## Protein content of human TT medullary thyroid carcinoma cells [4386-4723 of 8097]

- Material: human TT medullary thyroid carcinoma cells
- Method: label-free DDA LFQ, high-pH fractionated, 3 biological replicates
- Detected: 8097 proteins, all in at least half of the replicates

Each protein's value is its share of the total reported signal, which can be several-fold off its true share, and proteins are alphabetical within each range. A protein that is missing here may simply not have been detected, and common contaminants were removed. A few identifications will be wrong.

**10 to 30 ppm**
- AAGAB – Alpha- and gamma-adaptin-binding protein p34 [Q6PD74]
- ABCD1 – ATP-binding cassette sub-family D member 1 [P33897]
- ADARB2 – Double-stranded RNA-specific editase B2 [Q9NS39]
- ADO – 2-aminoethanethiol dioxygenase [Q96SZ5]
- AGAP3 – Arf-GAP with GTPase, ANK repeat and PH domain-containing protein 3 [Q96P47]
- AKT1 – RAC-alpha serine/threonine-protein kinase [P31749]
- ALDH6A1 – Methylmalonate-semialdehyde/malonate-semialdehyde dehydrogenase [acylating], mitochondrial [Q02252]
- ALKBH7 – Alpha-ketoglutarate-dependent dioxygenase alkB homolog 7, mitochondrial [Q9BT30]
- AMDHD2 – N-acetylglucosamine-6-phosphate deacetylase [Q9Y303]
- AMFR – E3 ubiquitin-protein ligase AMFR [Q9UKV5]
- AMPD3 – AMP deaminase 3 [Q01432]
- ANLN – Anillin [Q9NQW6]
- AP3S2 – AP-3 complex subunit sigma-2 [P59780]
- APOL2 – Apolipoprotein L2 [Q9BQE5]
- ARHGEF17 – Rho guanine nucleotide exchange factor 17 [Q96PE2]
- ARHGEF40 – Rho guanine nucleotide exchange factor 40 [Q8TER5]
- ARL15 – ADP-ribosylation factor-like protein 15 [Q9NXU5]
- ARRB2 – Beta-arrestin-2 [P32121]
- ASCC1 – Activating signal cointegrator 1 complex subunit 1 [Q8N9N2]
- ASF1B – Histone chaperone ASF1B [Q9NVP2]
- ATL1 – Atlastin-1 [Q8WXF7]
- B4GALT4 – Beta-1,4-galactosyltransferase 4 [O60513]
- BCL9 – B-cell CLL/lymphoma 9 protein [O00512]
- BECN1 – Beclin-1 [Q14457]
- BEND3 – BEN domain-containing protein 3 [Q5T5X7]
- BLOC1S1 – Biogenesis of lysosome-related organelles complex 1 subunit 1 [P78537]
- BLOC1S2 – Biogenesis of lysosome-related organelles complex 1 subunit 2 [Q6QNY1]
- BNIP3 – BCL2/adenovirus E1B 19 kDa protein-interacting protein 3 [Q12983]
- BORCS6 – BLOC-1-related complex subunit 6 [Q96GS4]
- BRMS1L – Breast cancer metastasis-suppressor 1-like protein [Q5PSV4]
- BTN2A1 – Butyrophilin subfamily 2 member A1 [Q7KYR7]
- C2CD4C – C2 calcium-dependent domain-containing protein 4C [Q8TF44]
- C5orf24 – UPF0461 protein C5orf24 [Q7Z6I8]
- CASP3 – Caspase-3 [P42574]
- CBR4 – 3-oxoacyl-[acyl-carrier-protein] reductase [Q8N4T8]
- CCDC127 – Coiled-coil domain-containing protein 127 [Q96BQ5]
- CCDC134 – Coiled-coil domain-containing protein 134 [Q9H6E4]
- CCNT1 – Cyclin-T1 [O60563]
- CD302 – CD302 antigen [Q8IX05]
- CDC42BPG – Serine/threonine-protein kinase MRCK gamma [Q6DT37]
- CDK7 – Cyclin-dependent kinase 7 [P50613]
- CEP250 – Centrosome-associated protein CEP250 [Q9BV73]
- CEP43 – Centrosomal protein 43 [O95684]
- CHM – Rab proteins geranylgeranyltransferase component A 1 [P24386]
- CHMP1B – Charged multivesicular body protein 1b [Q7LBR1]
- CHMP7 – Charged multivesicular body protein 7 [Q8WUX9]
- CHRD – Chordin [Q9H2X0]
- CHST14 – Carbohydrate sulfotransferase 14 [Q8NCH0]
- CIB1 – Calcium and integrin-binding protein 1 [Q99828]
- CKAP2 – Cytoskeleton-associated protein 2 [Q8WWK9]
- CLDND1 – Claudin domain-containing protein 1 [Q9NY35]
- CLIC4 – Chloride intracellular channel protein 4 [Q9Y696]
- CMIP – C-Maf-inducing protein [Q8IY22]
- CNST – Consortin [Q6PJW8]
- COA1 – Cytochrome c oxidase assembly factor 1 homolog [Q9GZY4]
- COMMD1 – COMM domain-containing protein 1 [Q8N668]
- CRELD1 – Protein disulfide isomerase CRELD1 [Q96HD1]
- CSNK1G3 – Casein kinase I isoform gamma-3 [Q9Y6M4]
- DCTN6 – Dynactin subunit 6 [O00399]
- DDX55 – ATP-dependent RNA helicase DDX55 [Q8NHQ9]
- DHRS1 – Dehydrogenase/reductase SDR family member 1 [Q96LJ7]
- DNTTIP1 – Deoxynucleotidyltransferase terminal-interacting protein 1 [Q9H147]
- DPP10 – Inactive dipeptidyl peptidase 10 [Q8N608]
- DYNLT1 – Dynein light chain Tctex-type 1 [P63172]
- DYRK1A – Dual specificity tyrosine-phosphorylation-regulated kinase 1A [Q13627]
- EED – Polycomb protein EED [O75530]
- EHMT2 – Histone-lysine N-methyltransferase EHMT2 [Q96KQ7]
- EIF1AD – Probable RNA-binding protein EIF1AD [Q8N9N8]
- EIF4ENIF1 – Eukaryotic translation initiation factor 4E transporter [Q9NRA8]
- ELAPOR2 – Endosome/lysosome-associated apoptosis and autophagy regulator family member 2 [A8MWY0]
- ELMO3 – Engulfment and cell motility protein 3 [Q96BJ8]
- ENTPD2 – Ectonucleoside triphosphate diphosphohydrolase 2 [Q9Y5L3]
- EPB41L2 – Band 4.1-like protein 2 [O43491]
- EPHB3 – Ephrin type-B receptor 3 [P54753]
- ERCC6L – DNA excision repair protein ERCC-6-like [Q2NKX8]
- EVI5L – EVI5-like protein [Q96CN4]
- FADD – FAS-associated death domain protein [Q13158]
- FAHD2A – Oxaloacetate tautomerase FAHD2A, mitochondrial [Q96GK7]
- FAM120C – Constitutive coactivator of PPAR-gamma-like protein 2 [Q9NX05]
- FAM177A1 – Protein FAM177A1 [Q8N128]
- FAM20A – Pseudokinase FAM20A [Q96MK3]
- FBXO3 – F-box only protein 3 [Q9UK99]
- FHOD1 – FH1/FH2 domain-containing protein 1 [Q9Y613]
- FMC1 – Protein FMC1 homolog [Q96HJ9]
- FOCAD – Focadhesin [Q5VW36]
- FOXK2 – Forkhead box protein K2 [Q01167]
- FUT9 – 4-galactosyl-N-acetylglucosaminide 3-alpha-L-fucosyltransferase 9 [Q9Y231]
- GALK2 – N-acetylgalactosamine kinase [Q01415]
- GALNT5 – Polypeptide N-acetylgalactosaminyltransferase 5 [Q7Z7M9]
- GFOD2 – Glucose-fructose oxidoreductase domain-containing protein 2 [Q3B7J2]
- GNPNAT1 – Glucosamine 6-phosphate N-acetyltransferase [Q96EK6]
- GPATCH1 – G patch domain-containing protein 1 [Q9BRR8]
- GPC6 – Glypican-6 [Q9Y625]
- GPX2 – Glutathione peroxidase 2 [P18283]
- GSDMA – Gasdermin-A [Q96QA5]
- GSTA2/GSTA1 – Glutathione S-transferase A2 [P09210]
- GTF2A2 – Transcription initiation factor IIA subunit 2 [P52657]
- GTF2B – Transcription initiation factor IIB [Q00403]
- GTF2E2 – Transcription initiation factor IIE subunit beta [P29084]
- GTF2H1 – General transcription factor IIH subunit 1 [P32780]
- GTPBP6 – Putative GTP-binding protein 6 [O43824]
- GUF1 – Translation factor GUF1, mitochondrial [Q8N442]
- H2BC1 – Histone H2B type 1-A [Q96A08]
- H3C15 – Histone H3.2 [Q71DI3]
- HACD2 – Very-long-chain (3R)-3-hydroxyacyl-CoA dehydratase 2 [Q6Y1H2]
- HCCS – Holocytochrome c-type synthase [P53701]
- HDDC3 – Guanosine-3',5'-bis(diphosphate) 3'-pyrophosphohydrolase MESH1 [Q8N4P3]
- HIGD1A – HIG1 domain family member 1A, mitochondrial [Q9Y241]
- HINT3 – Adenosine 5'-monophosphoramidase HINT3 [Q9NQE9]
- HLCS – Biotin--protein ligase [P50747]
- HMCES – Abasic site processing protein HMCES [Q96FZ2]
- HMGN1 – Non-histone chromosomal protein HMG-14 [P05114]
- HOXB8 – Homeobox protein Hox-B8 [P17481]
- HYI – Putative hydroxypyruvate isomerase [Q5T013]
- IFI35 – Interferon-induced 35 kDa protein [P80217]
- IGF2BP3 – Insulin-like growth factor 2 mRNA-binding protein 3 [O00425]
- INPP4B – Inositol polyphosphate 4-phosphatase type II [O15327]
- INTS11 – Integrator complex subunit 11 [Q5TA45]
- IPO11 – Importin-11 [Q9UI26]
- IQSEC1 – IQ motif and SEC7 domain-containing protein 1 [Q6DN90]
- ISG15 – Ubiquitin-like protein ISG15 [P05161]
- ISLR2 – Immunoglobulin superfamily containing leucine-rich repeat protein 2 [Q6UXK2]
- ITFG2 – KICSTOR complex protein ITFG2 [Q969R8]
- ITGA1 – Integrin alpha-1 [P56199]
- ITGB5 – Integrin beta-5 [P18084]
- KCNJ11 – ATP-sensitive inward rectifier potassium channel 11 [Q14654]
- KIF20A – Kinesin-like protein KIF20A [O95235]
- KIF5A – Kinesin heavy chain isoform 5A [Q12840]
- KLHDC4 – Kelch domain-containing protein 4 [Q8TBB5]
- L1CAM – Neural cell adhesion molecule L1 [P32004]
- LAT2 – Linker for activation of T-cells family member 2 [Q9GZY6]
- LDAH – Lipid droplet-associated hydrolase [Q9H6V9]
- LENG8 – Leukocyte receptor cluster member 8 [Q96PV6]
- LFNG – Beta-1,3-N-acetylglucosaminyltransferase lunatic fringe [Q8NES3]
- LLPH – Protein LLP homolog [Q9BRT6]
- LPIN1 – Phosphatidate phosphatase LPIN1 [Q14693]
- LRRC1 – Leucine-rich repeat-containing protein 1 [Q9BTT6]
- LRRC20 – Leucine-rich repeat-containing protein 20 [Q8TCA0]
- LRRFIP2 – Leucine-rich repeat flightless-interacting protein 2 [Q9Y608]
- LXN – Latexin [Q9BS40]
- MAK16 – Protein MAK16 homolog [Q9BXY0]
- MAPKAPK2 – MAP kinase-activated protein kinase 2 [P49137]
- MB21D2 – Nucleotidyltransferase MB21D2 [Q8IYB1]
- MECR – Enoyl-[acyl-carrier-protein] reductase, mitochondrial [Q9BV79]
- MED15 – Mediator of RNA polymerase II transcription subunit 15 [Q96RN5]
- MEF2D – Myocyte-specific enhancer factor 2D [Q14814]
- MEN1 – Menin [O00255]
- MGAT5 – Alpha-1,6-mannosylglycoprotein 6-beta-N-acetylglucosaminyltransferase A [Q09328]
- MICOS10 – MICOS complex subunit MIC10 [Q5TGZ0]
- MKLN1 – Muskelin [Q9UL63]
- MLPH – Melanophilin [Q9BV36]
- MORF4L2 – Mortality factor 4-like protein 2 [Q15014]
- MPZL1 – Myelin protein zero-like protein 1 [O95297]
- MRPL10 – Large ribosomal subunit protein uL10m [Q7Z7H8]
- MRPS24 – Small ribosomal subunit protein uS3m [Q96EL2]
- MRPS33 – Small ribosomal subunit protein mS33 [Q9Y291]
- MSTO1 – Protein misato homolog 1 [Q9BUK6]
- MTERF3 – Transcription termination factor 3, mitochondrial [Q96E29]
- MTFR1 – Mitochondrial fission regulator 1 [Q15390]
- MTG2 – Mitochondrial ribosome-associated GTPase 2 [Q9H4K7]
- MTMR1 – Phosphatidylinositol-3-phosphate phosphatase MTMR1 [Q13613]
- MTMR3 – Phosphatidylinositol-3,5-bisphosphate 3-phosphatase MTMR3 [Q13615]
- MTMR6 – Phosphatidylinositol-3,5-bisphosphate 3-phosphatase MTMR6 [Q9Y217]
- MTRES1 – Mitochondrial transcription rescue factor 1 [Q9P0P8]
- MUC1 – Mucin-1 [P15941]
- N4BP2 – NEDD4-binding protein 2 [Q86UW6]
- NAB2 – NGFI-A-binding protein 2 [Q15742]
- NCBP2 – Nuclear cap-binding protein subunit 2 [P52298]
- NCOA6 – Nuclear receptor coactivator 6 [Q14686]
- NCOA7 – Nuclear receptor coactivator 7 [Q8NI08]
- NDN – Necdin [Q99608]
- NEDD1 – Protein NEDD1 [Q8NHV4]
- NLRX1 – NLR family member X1 [Q86UT6]
- NOA1 – Nitric oxide-associated protein 1 [Q8NC60]
- NOL7 – U3 small nucleolar RNA-associated protein NOL7 [Q9UMY1]
- NPM3 – Nucleoplasmin-3 [O75607]
- NPNT – Nephronectin [Q6UXI9]
- NUSAP1 – Nucleolar and spindle-associated protein 1 [Q9BXS6]
- OSGEPL1 – tRNA N6-adenosine threonylcarbamoyltransferase, mitochondrial [Q9H4B0]
- OTUD4 – OTU domain-containing protein 4 [Q01804]
- OXSM – 3-oxoacyl-[acyl-carrier-protein] synthase, mitochondrial [Q9NWU1]
- PAGE2B – Putative G antigen family E member 3 [Q5JRK9]
- PAGE5 – P antigen family member 5 [Q96GU1]
- PALS1 – Protein PALS1 [Q8N3R9]
- PARP10 – Protein mono-ADP-ribosyltransferase PARP10 [Q53GL7]
- PAXIP1 – PAX-interacting protein 1 [Q6ZW49]
- PCDHB11 – Protocadherin beta-11 [Q9Y5F2]
- PCDHB2 – Protocadherin beta-2 [Q9Y5E7]
- PCP4L1 – Purkinje cell protein 4-like protein 1 [A6NKN8]
- PCSK1N – ProSAAS [Q9UHG2]
- PCYT2 – Ethanolamine-phosphate cytidylyltransferase [Q99447]
- PDE6D – Retinal rod rhodopsin-sensitive cGMP 3',5'-cyclic phosphodiesterase subunit delta [O43924]
- PDSS2 – All trans-polyprenyl-diphosphate synthase PDSS2 [Q86YH6]
- PEF1 – Peflin [Q9UBV8]
- PEX1 – Peroxisomal ATPase PEX1 [O43933]
- PHAX – Phosphorylated adapter RNA export protein [Q9H814]
- PHRF1 – PHD and RING finger domain-containing protein 1 [Q9P1Y6]
- PIGO – GPI ethanolamine phosphate transferase 3, catalytic subunit [Q8TEQ8]
- PIH1D1 – PIH1 domain-containing protein 1 [Q9NWS0]
- PIK3R2 – Phosphatidylinositol 3-kinase regulatory subunit beta [O00459]
- PLPP6 – Polyisoprenoid diphosphate/phosphate phosphohydrolase PLPP6 [Q8IY26]
- PNO1 – RNA-binding protein PNO1 [Q9NRX1]
- PODXL2 – Podocalyxin-like protein 2 [Q9NZ53]
- POFUT2 – GDP-fucose protein O-fucosyltransferase 2 [Q9Y2G5]
- POLB – DNA polymerase beta [P06746]
- POLD2 – DNA polymerase delta subunit 2 [P49005]
- POLG – DNA polymerase subunit gamma-1 [P54098]
- POLR1F – DNA-directed RNA polymerase I subunit RPA43 [Q3B726]
- POLR2D – DNA-directed RNA polymerase II subunit RPB4 [O15514]
- PPIC – Peptidyl-prolyl cis-trans isomerase C [P45877]
- PPP1R11 – E3 ubiquitin-protein ligase PPP1R11 [O60927]
- PPP2R5C – Serine/threonine-protein phosphatase 2A 56 kDa regulatory subunit gamma isoform [Q13362]
- PPP3R1 – Calcineurin subunit B type 1 [P63098]
- PRIM1 – DNA primase small subunit [P49642]
- PRKACB – cAMP-dependent protein kinase catalytic subunit beta [P22694]
- PRKCE – Protein kinase C epsilon type [Q02156]
- PRKCZ – Protein kinase C zeta type [Q05513]
- PRKD2 – Serine/threonine-protein kinase D2 [Q9BZL6]
- PRMT3 – Protein arginine N-methyltransferase 3 [O60678]
- PRORP – Mitochondrial ribonuclease P catalytic subunit [O15091]
- PRR14L – Protein PRR14L [Q5THK1]
- PTPN9 – Tyrosine-protein phosphatase non-receptor type 9 [P43378]
- PTPRA – Receptor-type tyrosine-protein phosphatase alpha [P18433]
- PXN – Paxillin [P49023]
- QPCT – Glutaminyl-peptide cyclotransferase [Q16769]
- RAB11FIP5 – Rab11 family-interacting protein 5 [Q9BXF6]
- RAB39A – Ras-related protein Rab-39A [Q14964]
- RAB39B – Ras-related protein Rab-39B [Q96DA2]
- RAB8B – Ras-related protein Rab-8B [Q92930]
- RABAC1 – Prenylated Rab acceptor protein 1 [Q9UI14]
- RABIF – Guanine nucleotide exchange factor MSS4 [P47224]
- RAD9A – Cell cycle checkpoint control protein RAD9A [Q99638]
- RAF1 – RAF proto-oncogene serine/threonine-protein kinase [P04049]
- RANBP10 – Ran-binding protein 10 [Q6VN20]
- RAP1GAP2 – Rap1 GTPase-activating protein 2 [Q684P5]
- RBM5 – RNA-binding protein 5 [P52756]
- RGS7 – Regulator of G-protein signaling 7 [P49802]
- RHOBTB3 – Rho-related BTB domain-containing protein 3 [O94955]
- RMC1 – Regulator of MON1-CCZ1 complex [Q96DM3]
- RNF126 – E3 ubiquitin-protein ligase RNF126 [Q9BV68]
- RP2 – Protein XRP2 [O75695]
- RPA2 – Replication protein A 32 kDa subunit [P15927]
- RPP40 – Ribonuclease P protein subunit p40 [O75818]
- RPS6KB2 – Ribosomal protein S6 kinase beta-2 [Q9UBS0]
- RREB1 – Ras-responsive element-binding protein 1 [Q92766]
- RUNDC3A – RUN domain-containing protein 3A [Q59EK9]
- RXRB – Retinoic acid receptor RXR-beta [P28702]
- SCAPER – S phase cyclin A-associated protein in the endoplasmic reticulum [Q9BY12]
- SEMA3E – Semaphorin-3E [O15041]
- SENP3 – Sentrin-specific protease 3 [Q9H4L4]
- SFT2D3 – Vesicle transport protein SFT2C [Q587I9]
- SFXN4 – Sideroflexin-4 [Q6P4A7]
- SGSM3 – Small G protein signaling modulator 3 [Q96HU1]
- SH3PXD2B – SH3 and PX domain-containing protein 2B [A1X283]
- SHPK – Sedoheptulokinase [Q9UHJ6]
- SHROOM2 – Protein Shroom2 [Q13796]
- SIDT2 – SID1 transmembrane family member 2 [Q8NBJ9]
- SIGIRR – Single Ig IL-1-related receptor [Q6IA17]
- SIRT1 – NAD-dependent protein deacetylase sirtuin-1 [Q96EB6]
- SLC12A6 – Solute carrier family 12 member 6 [Q9UHW9]
- SLC12A9 – Solute carrier family 12 member 9 [Q9BXP2]
- SLC25A21 – Mitochondrial 2-oxodicarboxylate carrier [Q9BQT8]
- SLC25A32 – Solute carrier family 25 member 32 [Q9H2D1]
- SLC2A1 – Solute carrier family 2, facilitated glucose transporter member 1 [P11166]
- SLC38A10 – Solute carrier family 38 member 10 [Q9HBR0]
- SLC7A5 – Large neutral amino acids transporter small subunit 1 [Q01650]
- SMIM12 – Small integral membrane protein 12 [Q96EX1]
- SMIM20 – Small integral membrane protein 20 [Q8N5G0]
- SMPD1 – Sphingomyelin phosphodiesterase [P17405]
- SMPD2 – Sphingomyelin phosphodiesterase 2 [O60906]
- SNAPIN – SNARE-associated protein Snapin [O95295]
- SNCA – Alpha-synuclein [P37840]
- SNIP1 – Smad nuclear-interacting protein 1 [Q8TAD8]
- SNX4 – Sorting nexin-4 [O95219]
- SP1 – Transcription factor Sp1 [P08047]
- SPICE1 – Spindle and centriole-associated protein 1 [Q8N0Z3]
- SPIN1 – Spindlin-1 [Q9Y657]
- SPRY4 – Protein sprouty homolog 4 [Q9C004]
- SPTY2D1 – Protein SPT2 homolog [Q68D10]
- SRFBP1 – Serum response factor-binding protein 1 [Q8NEF9]
- SSX1 – Protein SSX1 [Q16384]
- STAT6 – Signal transducer and activator of transcription 6 [P42226]
- STK11IP – Serine/threonine-protein kinase 11-interacting protein [Q8N1F8]
- STK38 – Serine/threonine-protein kinase 38 [Q15208]
- SYNJ1 – Synaptojanin-1 [O43426]
- SYTL1 – Synaptotagmin-like protein 1 [Q8IYJ3]
- TAF6L – TAF6-like RNA polymerase II p300/CBP-associated factor-associated factor 65 kDa subunit 6L [Q9Y6J9]
- TANC2 – Protein TANC2 [Q9HCD6]
- TASOR2 – Protein TASOR 2 [Q5VWN6]
- TATDN3 – Deoxyribonuclease TATDN3 [Q17R31]
- TBC1D5 – TBC1 domain family member 5 [Q92609]
- TCEAL4 – Transcription elongation factor A protein-like 4 [Q96EI5]
- TEAD1 – Transcriptional enhancer factor TEF-1 [P28347]
- TEP1 – Telomerase protein component 1 [Q99973]
- TEX264 – Testis-expressed protein 264 [Q9Y6I9]
- THUMPD3 – tRNA (guanine(6)-N(2))-methyltransferase THUMP3 [Q9BV44]
- TIGD1 – Tigger transposable element-derived protein 1 [Q96MW7]
- TLK2 – Serine/threonine-protein kinase tousled-like 2 [Q86UE8]
- TMBIM6 – Bax inhibitor 1 [P55061]
- TMEM168 – Transmembrane protein 168 [Q9H0V1]
- TMEM9B – Transmembrane protein 9B [Q9NQ34]
- TOX4 – TOX high mobility group box family member 4 [O94842]
- TRAPPC13 – Trafficking protein particle complex subunit 13 [A5PLN9]
- TRIP4 – Activating signal cointegrator 1 [Q15650]
- TRMT1 – tRNA (guanine(26)-N(2))-dimethyltransferase [Q9NXH9]
- TRMT2A – tRNA (uracil-5-)-methyltransferase homolog A [Q8IZ69]
- TUBA1C – Tubulin alpha-1C chain [Q9BQE3]
- TUBA3D/TUBA3C – Tubulin alpha-3D chain [P0DPH8]
- UBAC2 – Ubiquitin-associated domain-containing protein 2 [Q8NBM4]
- UBE2G1 – Ubiquitin-conjugating enzyme E2 G1 [P62253]
- UBE2Z – Ubiquitin-conjugating enzyme E2 Z [Q9H832]
- UBE4B – Ubiquitin conjugation factor E4 B [O95155]
- ULK3 – Serine/threonine-protein kinase ULK3 [Q6PHR2]
- UNC119B – Protein unc-119 homolog B [A6NIH7]
- UNC13B – Protein unc-13 homolog B [O14795]
- UNK – RING finger protein unkempt homolog [Q9C0B0]
- UQCR10 – Cytochrome b-c1 complex subunit 9 [Q9UDW1]
- USP28 – Ubiquitin carboxyl-terminal hydrolase 28 [Q96RU2]
- USP33 – Ubiquitin carboxyl-terminal hydrolase 33 [Q8TEY7]
- UXS1 – UDP-glucuronic acid decarboxylase 1 [Q8NBZ7]
- VEZT – Vezatin [Q9HBM0]
- VMA12 – Vacuolar ATPase assembly protein VMA12 [Q8N511]
- VMA21 – Vacuolar ATPase assembly integral membrane protein VMA21 [Q3ZAQ7]
- VPS25 – Vacuolar protein-sorting-associated protein 25 [Q9BRG1]
- VRK2 – Serine/threonine-protein kinase VRK2 [Q86Y07]
- VTI1A – Vesicle transport through interaction with t-SNAREs homolog 1A [Q96AJ9]
- WDFY3 – WD repeat and FYVE domain-containing protein 3 [Q8IZQ1]
- WDR70 – WD repeat-containing protein 70 [Q9NW82]
- WDR74 – WD repeat-containing protein 74 [Q6RFH5]
- WWC1 – Protein KIBRA [Q8IX03]
- XPC – DNA repair protein complementing XP-C cells [Q01831]
- XRCC4 – DNA repair protein XRCC4 [Q13426]
- YTHDF1 – YTH domain-containing family protein 1 [Q9BYJ9]
- ZBTB10 – Zinc finger and BTB domain-containing protein 10 [Q96DT7]
- ZBTB8OS – Protein archease [Q8IWT0]
- ZFP91 – E3 ubiquitin-protein ligase ZFP91 [Q96JP5]
- ZNF428 – Zinc finger protein 428 [Q96B54]
- ZNF622 – Cytoplasmic 60S subunit biogenesis factor ZNF622 [Q969S3]